== PRXIID – Peroxiredoxin-2D in Arabidopsis thaliana ==

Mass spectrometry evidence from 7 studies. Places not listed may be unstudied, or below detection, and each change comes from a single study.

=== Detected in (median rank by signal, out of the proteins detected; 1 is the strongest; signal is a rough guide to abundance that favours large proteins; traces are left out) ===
root  no. 1600 of 6200 (2 studies, 240 to 2900)
seedling  no. 3000 of 4900 (4 studies, 1800 to 3100)

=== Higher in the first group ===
150 mM NaCl for 2 days vs untreated, in Col-0 — seedlings of Arabidopsis thaliana Col-0 — 4.3× (n=3)
carbon starvation vs control with carbon — Arabidopsis thaliana Col-0 plants — 1.7× (n=4)
carbon starvation vs control with carbon, in atg8 nine-gene mutant — Arabidopsis thaliana plants — 2.1× (n=4)

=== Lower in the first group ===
nitrogen starvation vs control with nitrogen — Arabidopsis thaliana Col-0 plants — 3.2× (n=4)
nitrogen starvation vs control with nitrogen, in atg8 nine-gene mutant — Arabidopsis thaliana plants — 1.7× (n=4)